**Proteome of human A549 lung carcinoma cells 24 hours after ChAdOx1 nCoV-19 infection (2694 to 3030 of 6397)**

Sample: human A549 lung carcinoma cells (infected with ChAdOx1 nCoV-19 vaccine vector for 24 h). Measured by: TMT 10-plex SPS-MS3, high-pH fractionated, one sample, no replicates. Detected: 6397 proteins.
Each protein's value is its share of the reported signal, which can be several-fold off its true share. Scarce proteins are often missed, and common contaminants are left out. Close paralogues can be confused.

Gene,Accession,Amount (ppm)
EXD2,Q9NVH0,85
RELCH,Q9P260,85
POLA2,Q14181,85
ZNF592,Q92610,85
PPP3CA,Q08209,85
NDUFC2,O95298,85
GPX8,Q8TED1,85
PSMB6,P28072,85
SNF8,Q96H20,85
RICTOR,Q6R327,85
SMARCD2,Q92925,85
CSTF1,Q05048,85
NDUFAF4,Q9P032,84
NOC4L,Q9BVI4,84
TLE1,Q04724,84
LLPH,Q9BRT6,84
CDCA2,Q69YH5,84
NDUFB6,O95139,84
ADPRS,Q9NX46,84
GMPPB,Q9Y5P6,84
MAK16,Q9BXY0,84
POLR2L,P62875,84
UBAC1,Q9BSL1,84
DNAJB14,Q8TBM8,84
NDRG1,Q92597,84
PPP1R21,Q6ZMI0,84
WDFY1,Q8IWB7,84
PMS2,P54278,84
PACSIN3,Q9UKS6,84
RAB8A,P61006,84
LSM12,Q3MHD2,84
NFU1,Q9UMS0,84
PAPPA,Q13219,84
SCARB1,Q8WTV0,84
BLMH,Q13867,84
MED16,Q9Y2X0,84
CMIP,Q8IY22,84
FAM162A,Q96A26,83
TMCO1,Q9UM00,83
MRM3,Q9HC36,83
PCF11,O94913,83
DNAJB6,O75190,83
SFSWAP,Q12872,83
SPC24,Q8NBT2,83
CTDP1,Q9Y5B0,83
OARD1,Q9Y530,83
DIAPH3,Q9NSV4,83
REL,Q04864,83
MAP2K6,P52564,83
CAVIN2,O95810,83
CANT1,Q8WVQ1,83
RAB3D,O95716,83
PPIL2,Q13356,83
GSTM3,P21266,83
SQLE,Q14534,83
ENO2,P09104,83
CNOT2,Q9NZN8,82
SNTB2,Q13425,82
H2AC21,Q8IUE6,82
CEP131,Q9UPN4,82
RASSF2,P50749,82
KIF2C,Q99661,82
MAPK3,P27361,82
PTGR2,Q8N8N7,82
HSF1,Q00613,82
MRRF,Q96E11,82
NCOA7,Q8NI08,82
SULT1A3,P0DMM9,82
WWTR1,Q9GZV5,82
APPL2,Q8NEU8,82
EEFSEC,P57772,82
GULP1,Q9UBP9,82
PTRHD1,Q6GMV3,82
COPS8,Q99627,82
WDR45B,Q5MNZ6,82
TOMM22,Q9NS69,82
MRPL48,Q96GC5,82
IKBKB,O14920,82
TSPAN14,Q8NG11,82
PWP1,Q13610,82
UBR1,Q8IWV7,81
RDH14,Q9HBH5,81
ARMC9,Q7Z3E5,81
CHP1,Q99653,81
UFC1,Q9Y3C8,81
UPF3B,Q9BZI7,81
ORC3,Q9UBD5,81
RCOR3,Q9P2K3,81
LMAN2L,Q9H0V9,81
UQCRH,P07919,81
LRWD1,Q9UFC0,81
PYCR1,P32322,81
YAP1,P46937,81
BRD8,Q9H0E9,81
NSMCE3,Q96MG7,81
MAP7D3,Q8IWC1,81
MTM1,Q13496,81
PLIN2,Q99541,81
DHCR7,Q9UBM7,81
ZNHIT6,Q9NWK9,81
PPIG,Q13427,81
SCRN3,Q0VDG4,81
COG6,Q9Y2V7,81
ASCC2,Q9H1I8,81
GGA1,Q9UJY5,81
OGFR,Q9NZT2,80
MRPS18B,Q9Y676,80
GXYLT1,Q4G148,80
ELOA,Q14241,80
RBMS2,Q15434,80
LLGL2,Q6P1M3,80
EPHX2,P34913,80
CKS1B,P61024,80
ANKRD28,O15084,80
SLC25A22,Q9H936,80
L2HGDH,Q9H9P8,80
TAB1,Q15750,80
PRPF38B,Q5VTL8,80
COPS7B,Q9H9Q2,80
RB1CC1,Q8TDY2,80
ERI1,Q8IV48,80
ABI1,Q8IZP0,80
CBX8,Q9HC52,80
MPHOSPH6,Q99547,79
MRPL9,Q9BYD2,79
XPO4,Q9C0E2,79
LANCL2,Q9NS86,79
NCLN,Q969V3,79
SCAF4,O95104,79
DECR2,Q9NUI1,79
UBE2Q1,Q7Z7E8,79
RRP15,Q9Y3B9,79
PCBD1,P61457,79
NCOA6,Q14686,79
RELA,Q04206,79
AURKA,O14965,79
EMC8,O43402,79
NDUFS8,O00217,79
MRPS26,Q9BYN8,79
ABCG2,Q9UNQ0,79
GLMN,Q92990,79
RMDN1,Q96DB5,79
RER1,O15258,79
PDCD6,O75340,79
LRRC8D,Q7L1W4,79
NXN,Q6DKJ4,79
ALDH3B1,P43353,79
SLC12A4,Q9UP95,79
SELENBP1,Q13228,79
EXOSC5,Q9NQT4,79
TAF6L,Q9Y6J9,79
NOL8,Q76FK4,78
SAP18,O00422,78
C17orf75,Q9HAS0,78
LSS,P48449,78
TAF2,Q6P1X5,78
TPM3,P06753,78
NOM1,Q5C9Z4,78
SRP19,P09132,78
LIN7C,Q9NUP9,78
TMED1,Q13445,78
RPTOR,Q8N122,78
ARRB1,P49407,78
NSA2,O95478,78
KIF13A,Q9H1H9,78
NCSTN,Q92542,78
HNRNPH2,P55795,78
SLC1A4,P43007,78
MTPN,P58546,78
BRAP,Q7Z569,78
KIF1C,O43896,78
ARMCX3,Q9UH62,78
FIS1,Q9Y3D6,78
MIF,P14174,78
EMG1,Q92979,78
HEATR6,Q6AI08,78
COA6,Q5JTJ3,78
ARIH2,O95376,78
HPS5,Q9UPZ3,78
SPINT2,O43291,78
GFM2,Q969S9,78
CNOT7,Q9UIV1,78
TMEM33,P57088,78
VPS45,Q9NRW7,78
STAT5B,P51692,77
PPHLN1,Q8NEY8,77
AKT1,P31749,77
GDAP1,Q8TB36,77
PMVK,Q15126,77
FLYWCH2,Q96CP2,77
CPSF4,O95639,77
SMAD4,Q13485,77
NVL,O15381,77
SLC35B2,Q8TB61,77
CALCOCO2,Q13137,77
APOO,Q9BUR5,77
BCS1L,Q9Y276,77
SMARCAL1,Q9NZC9,77
CYB5A,P00167,77
CDK4,P11802,77
GOLPH3,Q9H4A6,77
MAD2L1,Q13257,77
CSTF2,P33240,77
UBE4A,Q14139,77
ATG5,Q9H1Y0,77
RRAGB,Q5VZM2,77
SURF4,O15260,76
WDR77,Q9BQA1,76
CSGALNACT1,Q8TDX6,76
UCHL3,P15374,76
SEC61B,P60468,76
PCIF1,Q9H4Z3,76
CGGBP1,Q9UFW8,76
TRUB1,Q8WWH5,76
SLC44A1,Q8WWI5,76
ANKRD52,Q8NB46,76
FTSJ1,Q9UET6,76
CISD2,Q8N5K1,76
BRCC3,P46736,76
ENO3,P13929,76
SETD2,Q9BYW2,76
ZWINT,O95229,76
LIMD1,Q9UGP4,76
ICE2,Q659A1,76
COG1,Q8WTW3,76
TOR1A,O14656,76
MOSPD2,Q8NHP6,76
HDGFL3,Q9Y3E1,76
SLX9,Q9NSI2,76
FNTA,P49354,76
UFM1,P61960,76
INTS11,Q5TA45,76
TRIOBP,Q9H2D6,76
COMMD4,Q9H0A8,76
SETDB1,Q15047,75
NPTN,Q9Y639,75
MRPL16,Q9NX20,75
ACSM3,Q53FZ2,75
FCHO2,Q0JRZ9,75
GYG1,P46976,75
LUC7L,Q9NQ29,75
PAAF1,Q9BRP4,75
MTCH1,Q9NZJ7,75
GGPS1,O95749,75
DCAF8,Q5TAQ9,75
COG3,Q96JB2,75
EIF4E,P06730,75
LGALS3,P17931,75
ASL,P04424,75
MEAK7,Q6P9B6,75
TGS1,Q96RS0,75
RDH10,Q8IZV5,75
SLC7A1,P30825,75
ARHGAP26,Q9UNA1,75
GAR1,Q9NY12,75
COG2,Q14746,75
ATG12,O94817,75
VPS18,Q9P253,75
PAK1IP1,Q9NWT1,75
TUBG1,P23258,75
ATP6V1D,Q9Y5K8,75
DUSP3,P51452,75
MAP4K5,Q9Y4K4,74
PRKAG1,P54619,74
PLCB4,Q15147,74
MRPL40,Q9NQ50,74
MTPAP,Q9NVV4,74
VPS28,Q9UK41,74
TLK2,Q86UE8,74
TTF2,Q9UNY4,74
PATL1,Q86TB9,74
CNBP,P62633,74
TRAPPC11,Q7Z392,74
RNASEH2B,Q5TBB1,74
PRPS2,P11908,74
APPL1,Q9UKG1,74
PARP14,Q460N5,74
STX5,Q13190,74
LSM14B,Q9BX40,74
CDK9,P50750,74
HDAC6,Q9UBN7,73
ASH2L,Q9UBL3,73
NMRAL1,Q9HBL8,73
ECD,O95905,73
XRN1,Q8IZH2,73
POLR3B,Q9NW08,73
LPGAT1,Q92604,73
RABL3,Q5HYI8,73
SDSL,Q96GA7,73
VPS36,Q86VN1,73
VPS33A,Q96AX1,73
GALE,Q14376,73
NCDN,Q9UBB6,73
GALC,P54803,73
NHSL3,Q9P206,73
NHP2,Q9NX24,73
KTI12,Q96EK9,73
ASDURF,L0R819,73
PHF2,O75151,73
TYMP,P19971,73
STK4,Q13043,73
THOC7,Q6I9Y2,73
THYN1,Q9P016,73
PHYH,O14832,73
RABGAP1L,Q5R372,73
KRAS,P01116,73
POGLUT1,Q8NBL1,73
NUDT2,P50583,73
EHHADH,Q08426,73
COQ5,Q5HYK3,73
PPIE,Q9UNP9,73
MSTO1,Q9BUK6,73
ATP9A,O75110,73
DMAP1,Q9NPF5,73
ARMC8,Q8IUR7,72
MED4,Q9NPJ6,72
ATP5MG,O75964,72
ADISSP,Q9GZN8,72
HSDL2,Q6YN16,72
CHID1,Q9BWS9,72
USP48,Q86UV5,72
DHTKD1,Q96HY7,72
STK39,Q9UEW8,72
TMEM165,Q9HC07,72
XPNPEP3,Q9NQH7,72
INCENP,Q9NQS7,72
MAPKAPK2,P49137,72
CWC15,Q9P013,72
OTULIN,Q96BN8,72
UFSP2,Q9NUQ7,72
CCDC91,Q7Z6B0,72
TXNDC9,O14530,72
POLR2G,P62487,72
IMPDH1,P20839,72
LIMS1,P48059,72
GRN,P28799,72
OPTN,Q96CV9,72